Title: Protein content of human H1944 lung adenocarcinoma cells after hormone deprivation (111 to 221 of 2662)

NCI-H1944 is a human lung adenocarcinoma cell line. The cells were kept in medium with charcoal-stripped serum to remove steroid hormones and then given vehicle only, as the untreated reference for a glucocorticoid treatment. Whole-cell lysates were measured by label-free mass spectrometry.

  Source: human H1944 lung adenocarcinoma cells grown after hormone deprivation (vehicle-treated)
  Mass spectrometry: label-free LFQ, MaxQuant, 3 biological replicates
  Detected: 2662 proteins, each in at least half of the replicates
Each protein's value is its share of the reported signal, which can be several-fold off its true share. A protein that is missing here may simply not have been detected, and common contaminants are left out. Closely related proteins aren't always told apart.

HNRNPK (Heterogeneous nuclear ribonucleoprotein K) [P61978]: 0.17%; RPS3A (Small ribosomal subunit protein eS1) [P61247]: 0.17%; RPL8 (Large ribosomal subunit protein uL2) [P62917]: 0.17%; ATP5F1B (ATP synthase F(1) complex subunit beta, mitochondrial) [P06576]: 0.17%; RPSA (Small ribosomal subunit protein uS2) [P08865]: 0.17%; HNRNPL (Heterogeneous nuclear ribonucleoprotein L) [P14866]: 0.16%; RPLP0/RPLP0P6 (Large ribosomal subunit protein uL10) [P05388]: 0.16%; CFL1 (Cofilin-1) [P23528]: 0.16%; CLTC (Clathrin heavy chain 1) [Q00610]: 0.16%; S100P (Protein S100-P) [P25815]: 0.16%; PGD (6-phosphogluconate dehydrogenase, decarboxylating) [P52209]: 0.16%; RPL7A (Large ribosomal subunit protein eL8) [P62424]: 0.16%; RPL5 (Large ribosomal subunit protein uL18) [P46777]: 0.16%; EEF1G (Elongation factor 1-gamma) [P26641]: 0.15%.
NONO (Non-POU domain-containing octamer-binding protein) [Q15233]: 0.15%; PTMA (Prothymosin alpha) [P06454]: 0.15%; ALDH2 (Aldehyde dehydrogenase, mitochondrial) [P05091]: 0.15%; NQO1 (NAD(P)H dehydrogenase [quinone] 1) [P15559]: 0.15%; EZR (Ezrin) [P15311]: 0.15%; RPS13 (Small ribosomal subunit protein uS15) [P62277]: 0.15%; CTSD (Cathepsin D) [P07339]: 0.15%; RPL23A (Large ribosomal subunit protein uL23) [P62750]: 0.15%; RPS3 (Small ribosomal subunit protein uS3) [P23396]: 0.15%; GPI (Glucose-6-phosphate isomerase) [P06744]: 0.15%; NME2 (Nucleoside diphosphate kinase B) [P22392]: 0.14%; HMGB1 (High mobility group protein B1) [P09429]: 0.14%; RPS20 (Small ribosomal subunit protein uS10) [P60866]: 0.14%; EIF5A/EIF5AL1 (Eukaryotic translation initiation factor 5A-1) [P63241]: 0.14%.
RPLP2 (Large ribosomal subunit protein P2) [P05387]: 0.14%; PDIA6 (Protein disulfide-isomerase A6) [Q15084]: 0.14%; LGALS1 (Galectin-1) [P09382]: 0.14%; H2BC3/H2BC21/H2BC17/… (Histone H2B type 1-B) [P33778]: 0.14%; SFPQ (Splicing factor, proline- and glutamine-rich) [P23246]: 0.14%; AKR1B1 (Aldo-keto reductase family 1 member B1) [P15121]: 0.13%; RPL3 (Large ribosomal subunit protein uL3) [P39023]: 0.13%; RPS11 (Small ribosomal subunit protein uS17) [P62280]: 0.13%; ASS1 (Argininosuccinate synthase) [P00966]: 0.13%; GSR (Glutathione reductase, mitochondrial) [P00390]: 0.13%; KYNU (Kynureninase) [Q16719]: 0.13%; CCT6A (T-complex protein 1 subunit zeta) [P40227]: 0.13%; CYCS (Cytochrome c) [P99999]: 0.13%; VCP (Transitional endoplasmic reticulum ATPase) [P55072]: 0.13%.
YWHAE (14-3-3 protein epsilon) [P62258]: 0.13%; TUFM (Elongation factor Tu, mitochondrial) [P49411]: 0.13%; CCT3 (T-complex protein 1 subunit gamma) [P49368]: 0.13%; HNRNPA3 (Heterogeneous nuclear ribonucleoprotein A3) [P51991]: 0.13%; PFN1 (Profilin-1) [P07737]: 0.13%; SERBP1 (SERPINE1 mRNA-binding protein 1) [Q8NC51]: 0.12%; HNRNPH1 (Heterogeneous nuclear ribonucleoprotein H) [P31943]: 0.12%; HPD (4-hydroxyphenylpyruvate dioxygenase) [P32754]: 0.12%; RPL17 (Large ribosomal subunit protein uL22) [P18621]: 0.12%; C1QBP (Complement component 1 Q subcomponent-binding protein, mitochondrial) [Q07021]: 0.12%; CRYZ (Quinone oxidoreductase) [Q08257]: 0.12%; RPS18 (Small ribosomal subunit protein uS13) [P62269]: 0.12%; AKR1C2 (Aldo-keto reductase family 1 member C2) [P52895]: 0.12%; PGAM1 (Phosphoglycerate mutase 1) [P18669]: 0.12%.
ANXA5 (Annexin A5) [P08758]: 0.12%; PDIA4 (Protein disulfide-isomerase A4) [P13667]: 0.12%; TPM3 (Tropomyosin alpha-3 chain) [P06753]: 0.12%; EEF2 (Elongation factor 2) [P13639]: 0.12%; RPL12 (Large ribosomal subunit protein uL11) [P30050]: 0.12%; PEBP1 (Phosphatidylethanolamine-binding protein 1) [P30086]: 0.12%; PRDX6 (Peroxiredoxin-6) [P30041]: 0.11%; PLEC (Plectin) [Q15149]: 0.11%; CCT4 (T-complex protein 1 subunit delta) [P50991]: 0.11%; RPL31 (Large ribosomal subunit protein eL31) [P62899]: 0.11%; PA2G4 (Proliferation-associated protein 2G4) [Q9UQ80]: 0.11%; HDGF (Hepatoma-derived growth factor) [P51858]: 0.11%; EIF4A1 (Eukaryotic initiation factor 4A-I) [P60842]: 0.11%; RPS19 (Small ribosomal subunit protein eS19) [P39019]: 0.11%.
XRCC5 (X-ray repair cross-complementing protein 5) [P13010]: 0.11%; CCT2 (T-complex protein 1 subunit beta) [P78371]: 0.11%; YWHAG (14-3-3 protein gamma) [P61981]: 0.11%; PCBP1 (Poly(rC)-binding protein 1) [Q15365]: 0.11%; YBX1 (Y-box-binding protein 1) [P67809]: 0.11%; RPS25 (Small ribosomal subunit protein eS25) [P62851]: 0.11%; EIF3C/EIF3CL (Eukaryotic translation initiation factor 3 subunit C) [Q99613]: 0.1%; CLIC1 (Chloride intracellular channel protein 1) [O00299]: 0.1%; CSTB (Cystatin-B) [P04080]: 0.1%; MYL6 (Myosin light polypeptide 6) [P60660]: 0.1%; EEF1D (Elongation factor 1-delta) [P29692]: 0.1%; RPL10A (Large ribosomal subunit protein uL1) [P62906]: 0.1%; RPS5 (Small ribosomal subunit protein uS7) [P46782]: 0.1%; RPS6 (Small ribosomal subunit protein eS6) [P62753]: 0.1%.
PTGES3 (Prostaglandin E synthase 3) [Q15185]: 0.1%; FDPS (Farnesyl pyrophosphate synthase) [P14324]: 0.1%; RACK1 (Small ribosomal subunit protein RACK1) [P63244]: 0.1%; YWHAQ (14-3-3 protein theta) [P27348]: 0.1%; GCLM (Glutamate--cysteine ligase regulatory subunit) [P48507]: 0.099%; PHB1 (Prohibitin 1) [P35232]: 0.098%; RPL10 (Large ribosomal subunit protein uL16) [P27635]: 0.097%; PSMD11 (26S proteasome non-ATPase regulatory subunit 11) [O00231]: 0.097%; ANP32A (Acidic leucine-rich nuclear phosphoprotein 32 family member A) [P39687]: 0.097%; PARK7 (Parkinson disease protein 7) [Q99497]: 0.097%; PTBP1 (Polypyrimidine tract-binding protein 1) [P26599]: 0.096%; CLTA (Clathrin light chain A) [P09496]: 0.096%; FABP5 (Fatty acid-binding protein 5) [Q01469]: 0.095%; RPS15A (Small ribosomal subunit protein uS8) [P62244]: 0.095%.
XRCC6 (X-ray repair cross-complementing protein 6) [P12956]: 0.095%; TXNDC5 (Thioredoxin domain-containing protein 5) [Q8NBS9]: 0.095%; DDX39B (Spliceosome RNA helicase DDX39B) [Q13838]: 0.095%; RPL27A (Large ribosomal subunit protein uL15) [P46776]: 0.095%; GOT2 (Aspartate aminotransferase, mitochondrial) [P00505]: 0.094%; TUBA1B (Tubulin alpha-1B chain) [P68363]: 0.094%, detected in 2 of 3; LRRC40 (Leucine-rich repeat-containing protein 40) [Q9H9A6]: 0.094%, detected in 2 of 3; PSMB5 (Proteasome subunit beta type-5) [P28074]: 0.093%; ABCC1 (Multidrug resistance-associated protein 1) [P33527]: 0.093%; RPL14 (Large ribosomal subunit protein eL14) [P50914]: 0.093%; PRDX3 (Thioredoxin-dependent peroxide reductase, mitochondrial) [P30048]: 0.093%; PSAP (Prosaposin) [P07602]: 0.093%; RBMX (RNA-binding motif protein, X chromosome) [P38159]: 0.092%.